DNM2 (Dynamin 2), Chlorocebus sabaeus

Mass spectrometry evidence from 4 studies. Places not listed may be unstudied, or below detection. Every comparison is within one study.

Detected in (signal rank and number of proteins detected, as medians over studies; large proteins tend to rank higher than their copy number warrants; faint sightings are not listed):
  Vero E6 cells (Chlorocebus sabaeus with Severe acute respiratory syndrome coronavirus 2) [rank 700 of 4400 (3 studies, 240 to 1300)]
  Vero E6 cells [rank 770 of 5100 (2 studies, 210 to 1300)]
  COS-7 cells [rank 1100 of 7900 (1 study)]